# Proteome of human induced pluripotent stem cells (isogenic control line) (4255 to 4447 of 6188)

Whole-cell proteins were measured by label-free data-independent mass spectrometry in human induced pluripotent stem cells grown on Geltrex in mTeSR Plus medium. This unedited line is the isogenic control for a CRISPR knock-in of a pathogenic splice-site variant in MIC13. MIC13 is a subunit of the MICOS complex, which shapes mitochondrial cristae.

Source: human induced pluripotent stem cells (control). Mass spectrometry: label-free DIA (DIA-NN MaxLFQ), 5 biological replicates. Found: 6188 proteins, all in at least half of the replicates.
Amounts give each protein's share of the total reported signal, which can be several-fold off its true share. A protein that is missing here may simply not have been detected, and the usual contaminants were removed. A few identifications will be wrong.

| rank | gene name | description | amount (ppm) | seen in |
| --- | --- | --- | --- | --- |
| 4255 | PIK3R4 | Phosphoinositide 3-kinase regulatory subunit 4 | 24 | 5/5 |
| 4256 | NUDT8 | Mitochondrial coenzyme A diphosphatase NUDT8 | 24 | 5/5 |
| 4257 | BROX | BRO1 domain-containing protein BROX | 24 | 5/5 |
| 4258 | GORASP1 | Golgi reassembly-stacking protein 1 | 24 | 5/5 |
| 4259 | TRIM65 | E3 ubiquitin-protein ligase TRIM65 | 24 | 5/5 |
| 4260 | WDR55 | WD repeat-containing protein 55 | 24 | 5/5 |
| 4261 | ZIC5 | Zinc finger protein ZIC 5 | 24 | 5/5 |
| 4262 | MTRF1L | Peptide chain release factor 1-like, mitochondrial | 24 | 5/5 |
| 4263 | TDRP | Testis development-related protein | 24 | 5/5 |
| 4264 | RHBDF1 | Inactive rhomboid protein 1 | 24 | 5/5 |
| 4265 | PHF12 | PHD finger protein 12 | 24 | 5/5 |
| 4266 | TMPPE | Transmembrane protein with metallophosphoesterase domain | 24 | 5/5 |
| 4267 | WDR36 | WD repeat-containing protein 36 | 24 | 5/5 |
| 4268 | STARD3 | StAR-related lipid transfer protein 3 | 24 | 4/5 |
| 4269 | TOP2A | DNA topoisomerase 2-alpha | 24 | 5/5 |
| 4270 | GPHN | Gephyrin | 24 | 5/5 |
| 4271 | SYPL1 | Synaptophysin-like protein 1 | 24 | 4/5 |
| 4272 | UBE4B | Ubiquitin conjugation factor E4 B | 24 | 5/5 |
| 4273 | SEC22A | Vesicle-trafficking protein SEC22a | 24 | 4/5 |
| 4274 | P3H4 | Endoplasmic reticulum protein SC65 | 24 | 5/5 |
| 4275 | SIRT3 | NAD-dependent protein deacetylase sirtuin-3, mitochondrial | 24 | 5/5 |
| 4276 | PDE5A | cGMP-specific 3',5'-cyclic phosphodiesterase | 24 | 5/5 |
| 4277 | VIRMA | Protein virilizer homolog | 24 | 5/5 |
| 4278 | CDV3 | Protein CDV3 homolog | 24 | 4/5 |
| 4279 | DPY19L1 | Protein C-mannosyl-transferase DPY19L1 | 24 | 5/5 |
| 4280 | SAMD4B | Protein Smaug homolog 2 | 24 | 5/5 |
| 4281 | C17orf75 | Protein Njmu-R1 | 24 | 5/5 |
| 4282 | PPCS | Phosphopantothenate--cysteine ligase | 24 | 5/5 |
| 4283 | FPGS | Folylpolyglutamate synthase, mitochondrial | 24 | 5/5 |
| 4284 | ABHD4 | (Lyso)-N-acylphosphatidylethanolamine lipase | 24 | 5/5 |
| 4285 | THBS1 | Thrombospondin-1 | 24 | 5/5 |
| 4286 | ST6GAL1 | Beta-galactoside alpha-2,6-sialyltransferase 1 | 24 | 5/5 |
| 4287 | CSTB | Cystatin-B | 24 | 5/5 |
| 4288 | LHFPL2 | LHFPL tetraspan subfamily member 2 protein | 24 | 5/5 |
| 4289 | TYMS | Thymidylate synthase | 24 | 5/5 |
| 4290 | TOP2B | DNA topoisomerase 2-beta | 24 | 5/5 |
| 4291 | GNAI1 | Guanine nucleotide-binding protein G(i) subunit alpha-1 | 24 | 5/5 |
| 4292 | BUB1 | Mitotic checkpoint serine/threonine-protein kinase BUB1 | 24 | 5/5 |
| 4293 | PRKCA | Protein kinase C alpha type | 24 | 4/5 |
| 4294 | CHMP5 | Charged multivesicular body protein 5 | 24 | 5/5 |
| 4295 | TRAF2 | TNF receptor-associated factor 2 | 24 | 5/5 |
| 4296 | ZNF317 | Zinc finger protein 317 | 24 | 5/5 |
| 4297 | SNAPIN | SNARE-associated protein Snapin | 24 | 5/5 |
| 4298 | DUSP23 | Dual specificity protein phosphatase 23 | 24 | 5/5 |
| 4299 | PKD2 | Polycystin-2 | 24 | 5/5 |
| 4300 | EHMT2 | Histone-lysine N-methyltransferase EHMT2 | 24 | 5/5 |
| 4301 | CROCC | Rootletin | 24 | 5/5 |
| 4302 | POLR3G | DNA-directed RNA polymerase III subunit RPC7 | 24 | 5/5 |
| 4303 | MED26 | Mediator of RNA polymerase II transcription subunit 26 | 24 | 5/5 |
| 4304 | MPI | Mannose-6-phosphate isomerase | 24 | 5/5 |
| 4305 | TRAPPC9 | Trafficking protein particle complex subunit 9 | 23 | 5/5 |
| 4306 | MTHFS | 5-formyltetrahydrofolate cyclo-ligase | 23 | 5/5 |
| 4307 | CLIP1 | CAP-Gly domain-containing linker protein 1 | 23 | 5/5 |
| 4308 | CNNM4 | Metal transporter CNNM4 | 23 | 5/5 |
| 4309 | FCF1 | rRNA-processing protein FCF1 homolog | 23 | 5/5 |
| 4310 | KLHL7 | Kelch-like protein 7 | 23 | 5/5 |
| 4311 | DCUN1D1 | DCN1-like protein 1 | 23 | 5/5 |
| 4312 | ZBTB21 | Zinc finger and BTB domain-containing protein 21 | 23 | 5/5 |
| 4313 | VPS33B | Vacuolar protein sorting-associated protein 33B | 23 | 5/5 |
| 4314 | POLR3B | DNA-directed RNA polymerase III subunit RPC2 | 23 | 5/5 |
| 4315 | OTULIN | Ubiquitin thioesterase otulin | 23 | 5/5 |
| 4316 | NHSL1 | NHS-like protein 1 | 23 | 5/5 |
| 4317 | ZBED1 | E3 SUMO-protein ligase ZBED1 | 23 | 4/5 |
| 4318 | RIOX2 | Ribosomal oxygenase 2 | 23 | 5/5 |
| 4319 | NEO1 | Neogenin | 23 | 5/5 |
| 4320 | SEC62 | Translocation protein SEC62 | 23 | 5/5 |
| 4321 | PIP4P1 | Type 1 phosphatidylinositol 4,5-bisphosphate 4-phosphatase | 23 | 5/5 |
| 4322 | THOC5 | THO complex subunit 5 | 23 | 5/5 |
| 4323 | PATJ | InaD-like protein | 23 | 5/5 |
| 4324 | DCTD | Deoxycytidylate deaminase | 23 | 5/5 |
| 4325 | CHCHD7 | Coiled-coil-helix-coiled-coil-helix domain-containing protein 7 | 23 | 5/5 |
| 4326 | MUL1 | Mitochondrial ubiquitin ligase activator of NFKB 1 | 23 | 5/5 |
| 4327 | LANCL2 | LanC-like protein 2 | 23 | 5/5 |
| 4328 | PLCH1 | 1-phosphatidylinositol 4,5-bisphosphate phosphodiesterase eta-1 | 23 | 5/5 |
| 4329 | FANCI | Fanconi anemia group I protein | 23 | 5/5 |
| 4330 | GSK3A | Glycogen synthase kinase-3 alpha | 23 | 5/5 |
| 4331 | MGA | MAX gene-associated protein | 23 | 5/5 |
| 4332 | NISCH | Nischarin | 23 | 5/5 |
| 4333 | SGCB | Beta-sarcoglycan | 23 | 4/5 |
| 4334 | MMAA | Methylmalonic aciduria type A protein, mitochondrial | 23 | 5/5 |
| 4335 | MLF2 | Myeloid leukemia factor 2 | 23 | 5/5 |
| 4336 | BNIP3L | BCL2/adenovirus E1B 19 kDa protein-interacting protein 3-like | 23 | 5/5 |
| 4337 | ECD | Protein ecdysoneless homolog | 23 | 5/5 |
| 4338 | SLC12A2 | Solute carrier family 12 member 2 | 23 | 5/5 |
| 4339 | EFL1 | Elongation factor-like GTPase 1 | 23 | 5/5 |
| 4340 | UTP6 | U3 small nucleolar RNA-associated protein 6 homolog | 23 | 5/5 |
| 4341 | IRF2BP1 | Interferon regulatory factor 2-binding protein 1 | 23 | 5/5 |
| 4342 | CIZ1 | Cip1-interacting zinc finger protein | 23 | 5/5 |
| 4343 | GINS3 | DNA replication complex GINS protein PSF3 | 23 | 5/5 |
| 4344 | PACC1 | Proton-activated chloride channel | 23 | 4/5 |
| 4345 | TRUB2 | Pseudouridylate synthase TRUB2, mitochondrial | 23 | 5/5 |
| 4346 | NSD2 | Histone-lysine N-methyltransferase NSD2 | 23 | 5/5 |
| 4347 | UBR7 | Putative E3 ubiquitin-protein ligase UBR7 | 23 | 5/5 |
| 4348 | VPS16 | Vacuolar protein sorting-associated protein 16 homolog | 23 | 5/5 |
| 4349 | TFCP2 | Alpha-globin transcription factor CP2 | 23 | 4/5 |
| 4350 | TLN2 | Talin-2 | 23 | 5/5 |
| 4351 | HNRNPA1L2 | Heterogeneous nuclear ribonucleoprotein A1-like 2 | 23 | 5/5 |
| 4352 | PMF1 | Polyamine-modulated factor 1 | 23 | 4/5 |
| 4353 | SKP2 | S-phase kinase-associated protein 2 | 23 | 5/5 |
| 4354 | WDR74 | WD repeat-containing protein 74 | 23 | 4/5 |
| 4355 | KHDC4 | KH homology domain-containing protein 4 | 23 | 5/5 |
| 4356 | UBQLN4 | Ubiquilin-4 | 23 | 5/5 |
| 4357 | TRIM22 | E3 ubiquitin-protein ligase TRIM22 | 23 | 4/5 |
| 4358 | RALBP1 | RalA-binding protein 1 | 23 | 5/5 |
| 4359 | BTAF1 | TATA-binding protein-associated factor 172 | 23 | 5/5 |
| 4360 | SLC38A10 | Solute carrier family 38 member 10 | 23 | 5/5 |
| 4361 | SPTY2D1 | Protein SPT2 homolog | 23 | 5/5 |
| 4362 | PNISR | Arginine/serine-rich protein PNISR | 23 | 4/5 |
| 4363 | PAPOLA | Poly(A) polymerase alpha | 23 | 5/5 |
| 4364 | CCNYL1 | Cyclin-Y-like protein 1 | 23 | 5/5 |
| 4365 | BIN1 | Myc box-dependent-interacting protein 1 | 23 | 5/5 |
| 4366 | KIFC1 | Kinesin-like protein KIFC1 | 23 | 5/5 |
| 4367 | ELL | RNA polymerase II elongation factor ELL | 23 | 5/5 |
| 4368 | WDR62 | WD repeat-containing protein 62 | 23 | 5/5 |
| 4369 | SCFD2 | Sec1 family domain-containing protein 2 | 23 | 5/5 |
| 4370 | SLC19A2 | Thiamine transporter 1 | 23 | 4/5 |
| 4371 | CA2 | Carbonic anhydrase 2 | 23 | 4/5 |
| 4372 | DGCR2 | Integral membrane protein DGCR2/IDD | 23 | 5/5 |
| 4373 | SPATS2 | Spermatogenesis-associated serine-rich protein 2 | 23 | 5/5 |
| 4374 | PTPN9 | Tyrosine-protein phosphatase non-receptor type 9 | 23 | 5/5 |
| 4375 | PCDHB5 | Protocadherin beta-5 | 23 | 5/5 |
| 4376 | RFT1 | Man(5)GlcNAc(2)-PP-dolichol translocation protein RFT1 | 23 | 5/5 |
| 4377 | XPR1 | Solute carrier family 53 member 1 | 23 | 5/5 |
| 4378 | PTPRS | Receptor-type tyrosine-protein phosphatase S | 23 | 5/5 |
| 4379 | RASAL2 | Ras GTPase-activating protein nGAP | 23 | 5/5 |
| 4380 | GTF2H2 | General transcription factor IIH subunit 2 | 23 | 5/5 |
| 4381 | CCDC88A | Girdin | 23 | 5/5 |
| 4382 | PHKA2 | Phosphorylase b kinase regulatory subunit alpha, liver isoform | 23 | 5/5 |
| 4383 | CDC23 | Cell division cycle protein 23 homolog | 23 | 5/5 |
| 4384 | PCDHB2 | Protocadherin beta-2 | 23 | 5/5 |
| 4385 | CETN2 | Centrin-2 | 23 | 5/5 |
| 4386 | USP25 | Ubiquitin carboxyl-terminal hydrolase 25 | 23 | 5/5 |
| 4387 | CUL7 | Cullin-7 | 23 | 5/5 |
| 4388 | TBC1D20 | TBC1 domain family member 20 | 23 | 5/5 |
| 4389 | ZNF551 | Zinc finger protein 551 | 23 | 5/5 |
| 4390 | CRCP | DNA-directed RNA polymerase III subunit RPC9 | 23 | 4/5 |
| 4391 | LTN1 | E3 ubiquitin-protein ligase listerin | 23 | 5/5 |
| 4392 | FURIN | Furin | 22 | 3/5 |
| 4393 | IMP3 | U3 small nucleolar ribonucleoprotein protein IMP3 | 22 | 5/5 |
| 4394 | FGFR4 | Fibroblast growth factor receptor 4 | 22 | 5/5 |
| 4395 | MICALL1 | MICAL-like protein 1 | 22 | 5/5 |
| 4396 | QSER1 | Glutamine and serine-rich protein 1 | 22 | 5/5 |
| 4397 | GIT2 | ARF GTPase-activating protein GIT2 | 22 | 5/5 |
| 4398 | CCNK | Cyclin-K | 22 | 5/5 |
| 4399 | ATP1A2 | Sodium/potassium-transporting ATPase subunit alpha-2 | 22 | 5/5 |
| 4400 | PRPF18 | Pre-mRNA-splicing factor 18 | 22 | 5/5 |
| 4401 | UQCC1 | Ubiquinol-cytochrome c reductase complex assembly factor 1 | 22 | 4/5 |
| 4402 | CDS2 | Phosphatidate cytidylyltransferase 2 | 22 | 5/5 |
| 4403 | PHPT1 | 14 kDa phosphohistidine phosphatase | 22 | 5/5 |
| 4404 | SMPD2 | Sphingomyelin phosphodiesterase 2 | 22 | 5/5 |
| 4405 | RAB12 | Ras-related protein Rab-12 | 22 | 5/5 |
| 4406 | PHRF1 | PHD and RING finger domain-containing protein 1 | 22 | 5/5 |
| 4407 | PRMT9 | Protein arginine N-methyltransferase 9 | 22 | 5/5 |
| 4408 | COL4A2 | Collagen alpha-2(IV) chain | 22 | 5/5 |
| 4409 | KIAA1143 | Uncharacterized protein KIAA1143 | 22 | 5/5 |
| 4410 | MARCHF5 | E3 ubiquitin-protein ligase MARCHF5 | 22 | 5/5 |
| 4411 | ANAPC4 | Anaphase-promoting complex subunit 4 | 22 | 5/5 |
| 4412 | COL1A1 | Collagen alpha-1(I) chain | 22 | 5/5 |
| 4413 | SLC20A2 | Sodium-dependent phosphate transporter 2 | 22 | 5/5 |
| 4414 | CDKN2AIP | CDKN2A-interacting protein | 22 | 5/5 |
| 4415 | ARIH2 | E3 ubiquitin-protein ligase ARIH2 | 22 | 5/5 |
| 4416 | KIAA1191 | Putative monooxygenase p33MONOX | 22 | 4/5 |
| 4417 | PRKCQ | Protein kinase C theta type | 22 | 5/5 |
| 4418 | MCRIP2 | MAPK regulated corepressor interacting protein 2 | 22 | 5/5 |
| 4419 | SCOC | Short coiled-coil protein | 22 | 5/5 |
| 4420 | NUCKS1 | Nuclear ubiquitous casein and cyclin-dependent kinase substrate 1 | 22 | 5/5 |
| 4421 | BMPR1A | Bone morphogenetic protein receptor type-1A | 22 | 5/5 |
| 4422 | EYA3 | Protein phosphatase EYA3 | 22 | 5/5 |
| 4423 | KIRREL1 | Kin of IRRE-like protein 1 | 22 | 5/5 |
| 4424 | HS2ST1 | Heparan sulfate 2-O-sulfotransferase 1 | 22 | 5/5 |
| 4425 | ALG9 | Alpha-1,2-mannosyltransferase ALG9 | 22 | 5/5 |
| 4426 | NOTCH1 | Neurogenic locus notch homolog protein 1 | 22 | 5/5 |
| 4427 | HAUS6 | HAUS augmin-like complex subunit 6 | 22 | 5/5 |
| 4428 | CDH2 | Cadherin-2 | 22 | 5/5 |
| 4429 | NUBP2 | Cytosolic Fe-S cluster assembly factor NUBP2 | 22 | 5/5 |
| 4430 | PVR | Poliovirus receptor | 22 | 5/5 |
| 4431 | EXOC3 | Exocyst complex component 3 | 22 | 4/5 |
| 4432 | CORO2A | Coronin-2A | 22 | 5/5 |
| 4433 | MSI1 | RNA-binding protein Musashi homolog 1 | 22 | 5/5 |
| 4434 | HMGA2 | High mobility group protein HMGI-C | 22 | 5/5 |
| 4435 | MDP1 | Magnesium-dependent phosphatase 1 | 22 | 5/5 |
| 4436 | VLDLR | Very low-density lipoprotein receptor | 22 | 5/5 |
| 4437 | DLG5 | Disks large homolog 5 | 22 | 5/5 |
| 4438 | VPS53 | Vacuolar protein sorting-associated protein 53 homolog | 22 | 5/5 |
| 4439 | USP33 | Ubiquitin carboxyl-terminal hydrolase 33 | 22 | 5/5 |
| 4440 | SMURF1 | E3 ubiquitin-protein ligase SMURF1 | 22 | 4/5 |
| 4441 | LIPA | Lysosomal acid lipase/cholesteryl ester hydrolase | 22 | 3/5 |
| 4442 | LGALS3 | Galectin-3 | 22 | 5/5 |
| 4443 | HEATR6 | HEAT repeat-containing protein 6 | 22 | 3/5 |
| 4444 | FGFR1 | Fibroblast growth factor receptor 1 | 22 | 5/5 |
| 4445 | SELENBP1 | Methanethiol oxidase | 22 | 5/5 |
| 4446 | PLCXD1 | PI-PLC X domain-containing protein 1 | 22 | 5/5 |
| 4447 | PANK4 | 4'-phosphopantetheine phosphatase | 22 | 5/5 |